# PC O-22:2_20:4

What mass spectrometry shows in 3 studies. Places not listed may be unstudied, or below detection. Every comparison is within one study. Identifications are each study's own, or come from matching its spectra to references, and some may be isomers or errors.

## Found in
• blood plasma (Homo sapiens) | 1 study
• brain (Mesocricetus auratus) | 1 study

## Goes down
• lauric acid-rich diet vs normal chow, both with vehicle [plasma of female mice with experimental autoimmune encephalomyelitis]: 5x (n=9)